== non-specific serine/threonine protein kinase (STK39) in Macaca fascicularis ==

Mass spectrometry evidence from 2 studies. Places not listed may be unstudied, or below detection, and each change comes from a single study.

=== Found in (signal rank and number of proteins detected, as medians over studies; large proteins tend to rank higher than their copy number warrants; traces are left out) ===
• spinal cord  rank 1400 of 5200 (1 study)
• cerebral cortex  rank 2100 of 5300 (1 study)

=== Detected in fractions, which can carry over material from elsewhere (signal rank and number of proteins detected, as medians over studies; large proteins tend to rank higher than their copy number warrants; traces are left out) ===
• cerebral cortex, synaptosomes  rank 1800 of 7900 (1 study)